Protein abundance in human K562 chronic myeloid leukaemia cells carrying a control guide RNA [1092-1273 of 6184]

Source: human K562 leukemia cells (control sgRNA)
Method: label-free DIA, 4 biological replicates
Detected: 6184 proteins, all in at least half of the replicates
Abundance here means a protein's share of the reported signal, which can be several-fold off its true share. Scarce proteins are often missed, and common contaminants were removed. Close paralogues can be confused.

{"Rank": 1092, "Gene name": "PSIP1", "Protein id": "O75475", "Description": "PC4 and SFRS1-interacting protein", "Abundance (%)": 0.015}
{"Rank": 1093, "Gene name": "TOP2B", "Protein id": "Q02880", "Description": "DNA topoisomerase 2-beta", "Abundance (%)": 0.015}
{"Rank": 1094, "Gene name": "TIPRL", "Protein id": "O75663", "Description": "TIP41-like protein", "Abundance (%)": 0.015}
{"Rank": 1095, "Gene name": "MPST", "Protein id": "P25325", "Description": "3-mercaptopyruvate sulfurtransferase", "Abundance (%)": 0.015}
{"Rank": 1096, "Gene name": "H2BC11", "Protein id": "P06899", "Description": "Histone H2B type 1-J", "Abundance (%)": 0.015}
{"Rank": 1097, "Gene name": "SF3B6", "Protein id": "Q9Y3B4", "Description": "Splicing factor 3B subunit 6", "Abundance (%)": 0.015}
{"Rank": 1098, "Gene name": "ZMPSTE24", "Protein id": "O75844", "Description": "CAAX prenyl protease 1 homolog", "Abundance (%)": 0.015}
{"Rank": 1099, "Gene name": "CKM/CKB", "Protein id": "P06732", "Description": "Creatine kinase M-type", "Abundance (%)": 0.015}
{"Rank": 1100, "Gene name": "ARPC5", "Protein id": "O15511", "Description": "Actin-related protein 2/3 complex subunit 5", "Abundance (%)": 0.015}
{"Rank": 1101, "Gene name": "NSF", "Protein id": "P46459", "Description": "Vesicle-fusing ATPase", "Abundance (%)": 0.015}
{"Rank": 1102, "Gene name": "AKR7A2", "Protein id": "O43488", "Description": "Aflatoxin B1 aldehyde reductase member 2", "Abundance (%)": 0.015}
{"Rank": 1103, "Gene name": "SMS", "Protein id": "P52788", "Description": "Spermine synthase", "Abundance (%)": 0.015}
{"Rank": 1104, "Gene name": "FIP1L1", "Protein id": "Q6UN15", "Description": "Pre-mRNA 3'-end-processing factor FIP1", "Abundance (%)": 0.015}
{"Rank": 1105, "Gene name": "NUCB2", "Protein id": "P80303", "Description": "Nucleobindin-2", "Abundance (%)": 0.015}
{"Rank": 1106, "Gene name": "GDI1", "Protein id": "P31150", "Description": "Rab GDP dissociation inhibitor alpha", "Abundance (%)": 0.015}
{"Rank": 1107, "Gene name": "DNM3", "Protein id": "Q9UQ16", "Description": "Dynamin-3", "Abundance (%)": 0.015}
{"Rank": 1108, "Gene name": "PMPCB", "Protein id": "O75439", "Description": "Mitochondrial-processing peptidase subunit beta", "Abundance (%)": 0.015}
{"Rank": 1109, "Gene name": "CCDC71L", "Protein id": "Q8N9Z2", "Description": "Coiled-coil domain-containing protein 71L", "Abundance (%)": 0.015}
{"Rank": 1110, "Gene name": "DNM1L", "Protein id": "O00429", "Description": "Dynamin-1-like protein", "Abundance (%)": 0.015}
{"Rank": 1111, "Gene name": "PRKACA", "Protein id": "P17612", "Description": "cAMP-dependent protein kinase catalytic subunit alpha", "Abundance (%)": 0.015}
{"Rank": 1112, "Gene name": "NDUFC2", "Protein id": "O95298", "Description": "NADH dehydrogenase [ubiquinone] 1 subunit C2", "Abundance (%)": 0.015}
{"Rank": 1113, "Gene name": "CCAR1", "Protein id": "Q8IX12", "Description": "Cell division cycle and apoptosis regulator protein 1", "Abundance (%)": 0.015}
{"Rank": 1114, "Gene name": "CLASP2", "Protein id": "O75122", "Description": "CLIP-associating protein 2", "Abundance (%)": 0.015}
{"Rank": 1115, "Gene name": "RRP12", "Protein id": "Q5JTH9", "Description": "RRP12-like protein", "Abundance (%)": 0.015}
{"Rank": 1116, "Gene name": "ARHGEF1", "Protein id": "Q92888", "Description": "Rho guanine nucleotide exchange factor 1", "Abundance (%)": 0.015}
{"Rank": 1117, "Gene name": "IPO4", "Protein id": "Q8TEX9", "Description": "Importin-4", "Abundance (%)": 0.015}
{"Rank": 1118, "Gene name": "FHL3", "Protein id": "Q13643", "Description": "Four and a half LIM domains protein 3", "Abundance (%)": 0.015}
{"Rank": 1119, "Gene name": "PGLS", "Protein id": "O95336", "Description": "6-phosphogluconolactonase", "Abundance (%)": 0.015}
{"Rank": 1120, "Gene name": "DYNC1I2", "Protein id": "Q13409", "Description": "Cytoplasmic dynein 1 intermediate chain 2", "Abundance (%)": 0.015}
{"Rank": 1121, "Gene name": "SLC2A3", "Protein id": "P11169", "Description": "Solute carrier family 2, facilitated glucose transporter member 3", "Abundance (%)": 0.015}
{"Rank": 1122, "Gene name": "SMC4", "Protein id": "Q9NTJ3", "Description": "Structural maintenance of chromosomes protein 4", "Abundance (%)": 0.015}
{"Rank": 1123, "Gene name": "OGDH", "Protein id": "Q02218", "Description": "2-oxoglutarate dehydrogenase complex component E1", "Abundance (%)": 0.015}
{"Rank": 1124, "Gene name": "EIF4E", "Protein id": "P06730", "Description": "Eukaryotic translation initiation factor 4E", "Abundance (%)": 0.015}
{"Rank": 1125, "Gene name": "OTUD6B", "Protein id": "Q8N6M0", "Description": "Deubiquitinase OTUD6B", "Abundance (%)": 0.015}
{"Rank": 1126, "Gene name": "PPP1R14B", "Protein id": "Q96C90", "Description": "Protein phosphatase 1 regulatory subunit 14B", "Abundance (%)": 0.015}
{"Rank": 1127, "Gene name": "SMAP2", "Protein id": "Q8WU79", "Description": "Stromal membrane-associated protein 2", "Abundance (%)": 0.015}
{"Rank": 1128, "Gene name": "PRPF40A", "Protein id": "O75400", "Description": "Pre-mRNA-processing factor 40 homolog A", "Abundance (%)": 0.015}
{"Rank": 1129, "Gene name": "GLOD4", "Protein id": "Q9HC38", "Description": "Glyoxalase domain-containing protein 4", "Abundance (%)": 0.015}
{"Rank": 1130, "Gene name": "RFC4", "Protein id": "P35249", "Description": "Replication factor C subunit 4", "Abundance (%)": 0.015}
{"Rank": 1131, "Gene name": "GNB2", "Protein id": "P62879", "Description": "Guanine nucleotide-binding protein G(I)/G(S)/G(T) subunit beta-2", "Abundance (%)": 0.015}
{"Rank": 1132, "Gene name": "SRPRA", "Protein id": "P08240", "Description": "Signal recognition particle receptor subunit alpha", "Abundance (%)": 0.015}
{"Rank": 1133, "Gene name": "NOP10", "Protein id": "Q9NPE3", "Description": "H/ACA ribonucleoprotein complex subunit 3", "Abundance (%)": 0.015}
{"Rank": 1134, "Gene name": "UNC45A", "Protein id": "Q9H3U1", "Description": "Protein unc-45 homolog A", "Abundance (%)": 0.015}
{"Rank": 1135, "Gene name": "ENSA", "Protein id": "O43768", "Description": "Alpha-endosulfine", "Abundance (%)": 0.015}
{"Rank": 1136, "Gene name": "NSDHL", "Protein id": "Q15738", "Description": "Sterol-4-alpha-carboxylate 3-dehydrogenase, decarboxylating", "Abundance (%)": 0.015}
{"Rank": 1137, "Gene name": "WBP11", "Protein id": "Q9Y2W2", "Description": "WW domain-binding protein 11", "Abundance (%)": 0.015}
{"Rank": 1138, "Gene name": "XPO7", "Protein id": "Q9UIA9", "Description": "Exportin-7", "Abundance (%)": 0.015}
{"Rank": 1139, "Gene name": "SRSF2", "Protein id": "Q01130", "Description": "Serine/arginine-rich splicing factor 2", "Abundance (%)": 0.015}
{"Rank": 1140, "Gene name": "ITGB1", "Protein id": "P05556", "Description": "Integrin beta-1", "Abundance (%)": 0.015}
{"Rank": 1141, "Gene name": "PSME2", "Protein id": "Q9UL46", "Description": "Proteasome activator complex subunit 2", "Abundance (%)": 0.015}
{"Rank": 1142, "Gene name": "CARM1", "Protein id": "Q86X55", "Description": "Histone-arginine methyltransferase CARM1", "Abundance (%)": 0.015}
{"Rank": 1143, "Gene name": "CIRBP", "Protein id": "Q14011", "Description": "Cold-inducible RNA-binding protein", "Abundance (%)": 0.015}
{"Rank": 1144, "Gene name": "DDX19A", "Protein id": "Q9NUU7", "Description": "ATP-dependent RNA helicase DDX19A", "Abundance (%)": 0.015}
{"Rank": 1145, "Gene name": "ZC3H15", "Protein id": "Q8WU90", "Description": "Zinc finger CCCH domain-containing protein 15", "Abundance (%)": 0.015}
{"Rank": 1146, "Gene name": "SLC25A21", "Protein id": "Q9BQT8", "Description": "Mitochondrial 2-oxodicarboxylate carrier", "Abundance (%)": 0.015}
{"Rank": 1147, "Gene name": "SNRPB2", "Protein id": "P08579", "Description": "U2 small nuclear ribonucleoprotein B''", "Abundance (%)": 0.015}
{"Rank": 1148, "Gene name": "BCL7A/BCL7C", "Protein id": "Q4VC05", "Description": "B-cell CLL/lymphoma 7 protein family member A", "Abundance (%)": 0.015}
{"Rank": 1149, "Gene name": "TIMM13", "Protein id": "Q9Y5L4", "Description": "Mitochondrial import inner membrane translocase subunit Tim13", "Abundance (%)": 0.014}
{"Rank": 1150, "Gene name": "MRPS5", "Protein id": "P82675", "Description": "Small ribosomal subunit protein uS5m", "Abundance (%)": 0.014}
{"Rank": 1151, "Gene name": "CUL5", "Protein id": "Q93034", "Description": "Cullin-5", "Abundance (%)": 0.014}
{"Rank": 1152, "Gene name": "PDLIM1", "Protein id": "O00151", "Description": "PDZ and LIM domain protein 1", "Abundance (%)": 0.014}
{"Rank": 1153, "Gene name": "TSFM", "Protein id": "P43897", "Description": "Elongation factor Ts, mitochondrial", "Abundance (%)": 0.014}
{"Rank": 1154, "Gene name": "PRMT1", "Protein id": "Q99873", "Description": "Protein arginine N-methyltransferase 1", "Abundance (%)": 0.014}
{"Rank": 1155, "Gene name": "DHCR7", "Protein id": "Q9UBM7", "Description": "7-dehydrocholesterol reductase", "Abundance (%)": 0.014}
{"Rank": 1156, "Gene name": "SEPTIN7", "Protein id": "Q16181", "Description": "Septin-7", "Abundance (%)": 0.014}
{"Rank": 1157, "Gene name": "RBM25", "Protein id": "P49756", "Description": "RNA-binding protein 25", "Abundance (%)": 0.014}
{"Rank": 1158, "Gene name": "LYAR", "Protein id": "Q9NX58", "Description": "Cell growth-regulating nucleolar protein", "Abundance (%)": 0.014}
{"Rank": 1159, "Gene name": "MRPS24", "Protein id": "Q96EL2", "Description": "Small ribosomal subunit protein uS3m", "Abundance (%)": 0.014}
{"Rank": 1160, "Gene name": "IMPA1", "Protein id": "P29218", "Description": "Inositol monophosphatase 1", "Abundance (%)": 0.014}
{"Rank": 1161, "Gene name": "PGM2", "Protein id": "Q96G03", "Description": "Phosphopentomutase", "Abundance (%)": 0.014}
{"Rank": 1162, "Gene name": "GAPVD1", "Protein id": "Q14C86", "Description": "GTPase-activating protein and VPS9 domain-containing protein 1", "Abundance (%)": 0.014}
{"Rank": 1163, "Gene name": "CBFB", "Protein id": "Q13951", "Description": "Core-binding factor subunit beta", "Abundance (%)": 0.014}
{"Rank": 1164, "Gene name": "SMARCC1", "Protein id": "Q92922", "Description": "SWI/SNF complex subunit SMARCC1", "Abundance (%)": 0.014}
{"Rank": 1165, "Gene name": "ATP6V0D1", "Protein id": "P61421", "Description": "V-type proton ATPase subunit d 1", "Abundance (%)": 0.014}
{"Rank": 1166, "Gene name": "PDLIM5", "Protein id": "Q96HC4", "Description": "PDZ and LIM domain protein 5", "Abundance (%)": 0.014}
{"Rank": 1167, "Gene name": "MTMR11", "Protein id": "A4FU01", "Description": "Myotubularin-related protein 11", "Abundance (%)": 0.014}
{"Rank": 1168, "Gene name": "NSFL1C", "Protein id": "Q9UNZ2", "Description": "NSFL1 cofactor p47", "Abundance (%)": 0.014}
{"Rank": 1169, "Gene name": "RBM12", "Protein id": "Q9NTZ6", "Description": "RNA-binding protein 12", "Abundance (%)": 0.014}
{"Rank": 1170, "Gene name": "NDUFS1", "Protein id": "P28331", "Description": "NADH-ubiquinone oxidoreductase 75 kDa subunit, mitochondrial", "Abundance (%)": 0.014}
{"Rank": 1171, "Gene name": "DDRGK1", "Protein id": "Q96HY6", "Description": "DDRGK domain-containing protein 1", "Abundance (%)": 0.014}
{"Rank": 1172, "Gene name": "UGP2", "Protein id": "Q16851", "Description": "UTP--glucose-1-phosphate uridylyltransferase", "Abundance (%)": 0.014}
{"Rank": 1173, "Gene name": "TSR1", "Protein id": "Q2NL82", "Description": "Pre-rRNA-processing protein TSR1 homolog", "Abundance (%)": 0.014}
{"Rank": 1174, "Gene name": "EIF3H", "Protein id": "O15372", "Description": "Eukaryotic translation initiation factor 3 subunit H", "Abundance (%)": 0.014}
{"Rank": 1175, "Gene name": "SNRPC", "Protein id": "P09234", "Description": "U1 small nuclear ribonucleoprotein C", "Abundance (%)": 0.014}
{"Rank": 1176, "Gene name": "ESD", "Protein id": "P10768", "Description": "S-formylglutathione hydrolase", "Abundance (%)": 0.014}
{"Rank": 1177, "Gene name": "EIF3M", "Protein id": "Q7L2H7", "Description": "Eukaryotic translation initiation factor 3 subunit M", "Abundance (%)": 0.014}
{"Rank": 1178, "Gene name": "CIAPIN1", "Protein id": "Q6FI81", "Description": "Anamorsin", "Abundance (%)": 0.014}
{"Rank": 1179, "Gene name": "AFDN", "Protein id": "P55196", "Description": "Afadin", "Abundance (%)": 0.014}
{"Rank": 1180, "Gene name": "THUMPD1", "Protein id": "Q9NXG2", "Description": "THUMP domain-containing protein 1", "Abundance (%)": 0.014}
{"Rank": 1181, "Gene name": "CISD2", "Protein id": "Q8N5K1", "Description": "CDGSH iron-sulfur domain-containing protein 2", "Abundance (%)": 0.014}
{"Rank": 1182, "Gene name": "LSM6", "Protein id": "P62312", "Description": "U6 snRNA-associated Sm-like protein LSm6", "Abundance (%)": 0.014}
{"Rank": 1183, "Gene name": "DDI2", "Protein id": "Q5TDH0", "Description": "Protein DDI1 homolog 2", "Abundance (%)": 0.014}
{"Rank": 1184, "Gene name": "NCLN", "Protein id": "Q969V3", "Description": "BOS complex subunit NCLN", "Abundance (%)": 0.014}
{"Rank": 1185, "Gene name": "PFAS", "Protein id": "O15067", "Description": "Phosphoribosylformylglycinamidine synthase", "Abundance (%)": 0.014}
{"Rank": 1186, "Gene name": "GRHPR", "Protein id": "Q9UBQ7", "Description": "Glyoxylate reductase/hydroxypyruvate reductase", "Abundance (%)": 0.014}
{"Rank": 1187, "Gene name": "FABP5", "Protein id": "Q01469", "Description": "Fatty acid-binding protein 5", "Abundance (%)": 0.014}
{"Rank": 1188, "Gene name": "GNL3", "Protein id": "Q9BVP2", "Description": "Guanine nucleotide-binding protein-like 3", "Abundance (%)": 0.014}
{"Rank": 1189, "Gene name": "IARS2", "Protein id": "Q9NSE4", "Description": "Isoleucine--tRNA ligase, mitochondrial", "Abundance (%)": 0.014}
{"Rank": 1190, "Gene name": "FECH", "Protein id": "P22830", "Description": "Ferrochelatase, mitochondrial", "Abundance (%)": 0.014}
{"Rank": 1191, "Gene name": "POLR2E", "Protein id": "P19388", "Description": "DNA-directed RNA polymerases I, II, and III subunit RPABC1", "Abundance (%)": 0.014}
{"Rank": 1192, "Gene name": "SNRPD1", "Protein id": "P62314", "Description": "Small nuclear ribonucleoprotein Sm D1", "Abundance (%)": 0.014}
{"Rank": 1193, "Gene name": "POR", "Protein id": "P16435", "Description": "NADPH--cytochrome P450 reductase", "Abundance (%)": 0.014}
{"Rank": 1194, "Gene name": "ATP5MJ", "Protein id": "P56378", "Description": "ATP synthase F(0) complex subunit j, mitochondrial", "Abundance (%)": 0.014}
{"Rank": 1195, "Gene name": "BROX", "Protein id": "Q5VW32", "Description": "BRO1 domain-containing protein BROX", "Abundance (%)": 0.014}
{"Rank": 1196, "Gene name": "SUGT1", "Protein id": "Q9Y2Z0", "Description": "Protein SGT1 homolog", "Abundance (%)": 0.014}
{"Rank": 1197, "Gene name": "TMCO1", "Protein id": "Q9UM00", "Description": "Calcium load-activated calcium channel", "Abundance (%)": 0.014}
{"Rank": 1198, "Gene name": "RBM17", "Protein id": "Q96I25", "Description": "Splicing factor 45", "Abundance (%)": 0.014}
{"Rank": 1199, "Gene name": "RRP9", "Protein id": "O43818", "Description": "U3 small nucleolar RNA-interacting protein 2", "Abundance (%)": 0.014}
{"Rank": 1200, "Gene name": "NDUFS2", "Protein id": "O75306", "Description": "NADH dehydrogenase [ubiquinone] iron-sulfur protein 2, mitochondrial", "Abundance (%)": 0.014}
{"Rank": 1201, "Gene name": "BAZ1B", "Protein id": "Q9UIG0", "Description": "Tyrosine-protein kinase BAZ1B", "Abundance (%)": 0.014}
{"Rank": 1202, "Gene name": "HEATR1", "Protein id": "Q9H583", "Description": "HEAT repeat-containing protein 1", "Abundance (%)": 0.014}
{"Rank": 1203, "Gene name": "EFHD2", "Protein id": "Q96C19", "Description": "EF-hand domain-containing protein D2", "Abundance (%)": 0.014}
{"Rank": 1204, "Gene name": "IFIT3", "Protein id": "O14879", "Description": "Interferon-induced protein with tetratricopeptide repeats 3", "Abundance (%)": 0.014}
{"Rank": 1205, "Gene name": "SRPRB", "Protein id": "Q9Y5M8", "Description": "Signal recognition particle receptor subunit beta", "Abundance (%)": 0.014}
{"Rank": 1206, "Gene name": "TIA1/TIAL1", "Protein id": "P31483", "Description": "Cytotoxic granule associated RNA binding protein TIA1", "Abundance (%)": 0.014}
{"Rank": 1207, "Gene name": "PHF6", "Protein id": "Q8IWS0", "Description": "PHD finger protein 6", "Abundance (%)": 0.014}
{"Rank": 1208, "Gene name": "OTUB1", "Protein id": "Q96FW1", "Description": "Ubiquitin thioesterase OTUB1", "Abundance (%)": 0.014}
{"Rank": 1209, "Gene name": "CHTOP", "Protein id": "Q9Y3Y2", "Description": "Chromatin target of PRMT1 protein", "Abundance (%)": 0.014}
{"Rank": 1210, "Gene name": "EDC4", "Protein id": "Q6P2E9", "Description": "Enhancer of mRNA-decapping protein 4", "Abundance (%)": 0.014}
{"Rank": 1211, "Gene name": "COPG2", "Protein id": "Q9UBF2", "Description": "Coatomer subunit gamma-2", "Abundance (%)": 0.014}
{"Rank": 1212, "Gene name": "CDK6", "Protein id": "Q00534", "Description": "Cyclin-dependent kinase 6", "Abundance (%)": 0.014}
{"Rank": 1213, "Gene name": "CNPY2", "Protein id": "Q9Y2B0", "Description": "Protein canopy homolog 2", "Abundance (%)": 0.014}
{"Rank": 1214, "Gene name": "SLC25A24", "Protein id": "Q6NUK1", "Description": "Mitochondrial adenyl nucleotide antiporter SLC25A24", "Abundance (%)": 0.013}
{"Rank": 1215, "Gene name": "TXLNG", "Protein id": "Q9NUQ3", "Description": "Gamma-taxilin", "Abundance (%)": 0.013}
{"Rank": 1216, "Gene name": "DIMT1", "Protein id": "Q9UNQ2", "Description": "Dimethyladenosine transferase", "Abundance (%)": 0.013}
{"Rank": 1217, "Gene name": "EXOSC6", "Protein id": "Q5RKV6", "Description": "Exosome complex component MTR3", "Abundance (%)": 0.013}
{"Rank": 1218, "Gene name": "ATP2B4", "Protein id": "P23634", "Description": "Plasma membrane calcium-transporting ATPase 4", "Abundance (%)": 0.013}
{"Rank": 1219, "Gene name": "TYMS", "Protein id": "P04818", "Description": "Thymidylate synthase", "Abundance (%)": 0.013}
{"Rank": 1220, "Gene name": "DNAJC7", "Protein id": "Q99615", "Description": "DnaJ homolog subfamily C member 7", "Abundance (%)": 0.013}
{"Rank": 1221, "Gene name": "THOC2", "Protein id": "Q8NI27", "Description": "THO complex subunit 2", "Abundance (%)": 0.013}
{"Rank": 1222, "Gene name": "PGM3", "Protein id": "O95394", "Description": "Phosphoacetylglucosamine mutase", "Abundance (%)": 0.013}
{"Rank": 1223, "Gene name": "RBX1", "Protein id": "P62877", "Description": "E3 ubiquitin-protein ligase RBX1", "Abundance (%)": 0.013}
{"Rank": 1224, "Gene name": "BZW1", "Protein id": "Q7L1Q6", "Description": "eIF5-mimic protein 2", "Abundance (%)": 0.013}
{"Rank": 1225, "Gene name": "DPP3", "Protein id": "Q9NY33", "Description": "Dipeptidyl peptidase 3", "Abundance (%)": 0.013}
{"Rank": 1226, "Gene name": "CPSF7", "Protein id": "Q8N684", "Description": "Cleavage and polyadenylation specificity factor subunit 7", "Abundance (%)": 0.013}
{"Rank": 1227, "Gene name": "TRAPPC3", "Protein id": "O43617", "Description": "Trafficking protein particle complex subunit 3", "Abundance (%)": 0.013}
{"Rank": 1228, "Gene name": "TCERG1", "Protein id": "O14776", "Description": "Transcription elongation regulator 1", "Abundance (%)": 0.013}
{"Rank": 1229, "Gene name": "CDC27", "Protein id": "P30260", "Description": "Cell division cycle protein 27 homolog", "Abundance (%)": 0.013}
{"Rank": 1230, "Gene name": "TBRG4", "Protein id": "Q969Z0", "Description": "FAST kinase domain-containing protein 4", "Abundance (%)": 0.013}
{"Rank": 1231, "Gene name": "NDUFA13", "Protein id": "Q9P0J0", "Description": "NADH dehydrogenase [ubiquinone] 1 alpha subcomplex subunit 13", "Abundance (%)": 0.013}
{"Rank": 1232, "Gene name": "PRKAR2A", "Protein id": "P13861", "Description": "cAMP-dependent protein kinase type II-alpha regulatory subunit", "Abundance (%)": 0.013}
{"Rank": 1233, "Gene name": "BTF3L4", "Protein id": "Q96K17", "Description": "Transcription factor BTF3 homolog 4", "Abundance (%)": 0.013}
{"Rank": 1234, "Gene name": "ECD", "Protein id": "O95905", "Description": "Protein ecdysoneless homolog", "Abundance (%)": 0.013}
{"Rank": 1235, "Gene name": "ARID3A", "Protein id": "Q99856", "Description": "AT-rich interactive domain-containing protein 3A", "Abundance (%)": 0.013}
{"Rank": 1236, "Gene name": "CHD4", "Protein id": "Q14839", "Description": "Chromodomain-helicase-DNA-binding protein 4", "Abundance (%)": 0.013}
{"Rank": 1237, "Gene name": "FAM136A", "Protein id": "Q96C01", "Description": "Protein FAM136A", "Abundance (%)": 0.013}
{"Rank": 1238, "Gene name": "PIN4", "Protein id": "Q9Y237", "Description": "Peptidyl-prolyl cis-trans isomerase NIMA-interacting 4", "Abundance (%)": 0.013}
{"Rank": 1239, "Gene name": "VTA1", "Protein id": "Q9NP79", "Description": "Vacuolar protein sorting-associated protein VTA1 homolog", "Abundance (%)": 0.013}
{"Rank": 1240, "Gene name": "LSM2", "Protein id": "Q9Y333", "Description": "U6 snRNA-associated Sm-like protein LSm2", "Abundance (%)": 0.013}
{"Rank": 1241, "Gene name": "SEC31A", "Protein id": "O94979", "Description": "Protein transport protein Sec31A", "Abundance (%)": 0.013}
{"Rank": 1242, "Gene name": "ARF4", "Protein id": "P18085", "Description": "ADP-ribosylation factor 4", "Abundance (%)": 0.013}
{"Rank": 1243, "Gene name": "SEC63", "Protein id": "Q9UGP8", "Description": "Translocation protein SEC63 homolog", "Abundance (%)": 0.013}
{"Rank": 1244, "Gene name": "MTPN", "Protein id": "P58546", "Description": "Myotrophin", "Abundance (%)": 0.013}
{"Rank": 1245, "Gene name": "MICOS13", "Protein id": "Q5XKP0", "Description": "MICOS complex subunit MIC13", "Abundance (%)": 0.013}
{"Rank": 1246, "Gene name": "AKR1A1", "Protein id": "P14550", "Description": "Aldo-keto reductase family 1 member A1", "Abundance (%)": 0.013}
{"Rank": 1247, "Gene name": "CHMP2A", "Protein id": "O43633", "Description": "Charged multivesicular body protein 2a", "Abundance (%)": 0.013}
{"Rank": 1248, "Gene name": "AFG3L2", "Protein id": "Q9Y4W6", "Description": "Mitochondrial inner membrane m-AAA protease component AFG3L2", "Abundance (%)": 0.013}
{"Rank": 1249, "Gene name": "ITGA5", "Protein id": "P08648", "Description": "Integrin alpha-5", "Abundance (%)": 0.013}
{"Rank": 1250, "Gene name": "DCXR", "Protein id": "Q7Z4W1", "Description": "L-xylulose reductase", "Abundance (%)": 0.013}
{"Rank": 1251, "Gene name": "OXCT1", "Protein id": "P55809", "Description": "Succinyl-CoA:3-ketoacid coenzyme A transferase 1, mitochondrial", "Abundance (%)": 0.013}
{"Rank": 1252, "Gene name": "ATP1B3", "Protein id": "P54709", "Description": "Sodium/potassium-transporting ATPase subunit beta-3", "Abundance (%)": 0.013}
{"Rank": 1253, "Gene name": "BANF1", "Protein id": "O75531", "Description": "Barrier-to-autointegration factor", "Abundance (%)": 0.013}
{"Rank": 1254, "Gene name": "MAP2K1", "Protein id": "Q02750", "Description": "Dual specificity mitogen-activated protein kinase kinase 1", "Abundance (%)": 0.013}
{"Rank": 1255, "Gene name": "OXSR1", "Protein id": "O95747", "Description": "Serine/threonine-protein kinase OSR1", "Abundance (%)": 0.013}
{"Rank": 1256, "Gene name": "AP3B1", "Protein id": "O00203", "Description": "AP-3 complex subunit beta-1", "Abundance (%)": 0.013}
{"Rank": 1257, "Gene name": "MVD", "Protein id": "P53602", "Description": "Diphosphomevalonate decarboxylase", "Abundance (%)": 0.013}
{"Rank": 1258, "Gene name": "PES1", "Protein id": "O00541", "Description": "Pescadillo homolog", "Abundance (%)": 0.013}
{"Rank": 1259, "Gene name": "EIF2B3", "Protein id": "Q9NR50", "Description": "Translation initiation factor eIF2B subunit gamma", "Abundance (%)": 0.013}
{"Rank": 1260, "Gene name": "NAPA", "Protein id": "P54920", "Description": "Alpha-soluble NSF attachment protein", "Abundance (%)": 0.013}
{"Rank": 1261, "Gene name": "PSMD4", "Protein id": "P55036", "Description": "26S proteasome non-ATPase regulatory subunit 4", "Abundance (%)": 0.013}
{"Rank": 1262, "Gene name": "MRPS23", "Protein id": "Q9Y3D9", "Description": "Small ribosomal subunit protein mS23", "Abundance (%)": 0.013}
{"Rank": 1263, "Gene name": "USP39", "Protein id": "Q53GS9", "Description": "Ubiquitin carboxyl-terminal hydrolase 39", "Abundance (%)": 0.013}
{"Rank": 1264, "Gene name": "PGGHG", "Protein id": "Q32M88", "Description": "Protein-glucosylgalactosylhydroxylysine glucosidase", "Abundance (%)": 0.013}
{"Rank": 1265, "Gene name": "NMD3", "Protein id": "Q96D46", "Description": "60S ribosomal export protein NMD3", "Abundance (%)": 0.013}
{"Rank": 1266, "Gene name": "EHD1", "Protein id": "Q9H4M9", "Description": "EH domain-containing protein 1", "Abundance (%)": 0.013}
{"Rank": 1267, "Gene name": "GTF2I", "Protein id": "P78347", "Description": "General transcription factor II-I", "Abundance (%)": 0.013}
{"Rank": 1268, "Gene name": "GATAD2A/GATAD2B", "Protein id": "Q86YP4", "Description": "Transcriptional repressor p66-alpha", "Abundance (%)": 0.013}
{"Rank": 1269, "Gene name": "SELENBP1", "Protein id": "Q13228", "Description": "Methanethiol oxidase", "Abundance (%)": 0.013}
{"Rank": 1270, "Gene name": "MBNL1", "Protein id": "Q9NR56", "Description": "Muscleblind-like protein 1", "Abundance (%)": 0.013}
{"Rank": 1271, "Gene name": "PPIE", "Protein id": "Q9UNP9", "Description": "Peptidyl-prolyl cis-trans isomerase E", "Abundance (%)": 0.013}
{"Rank": 1272, "Gene name": "PSPC1", "Protein id": "Q8WXF1", "Description": "Paraspeckle component 1", "Abundance (%)": 0.013}
{"Rank": 1273, "Gene name": "REEP6", "Protein id": "Q96HR9", "Description": "Receptor expression-enhancing protein 6", "Abundance (%)": 0.013}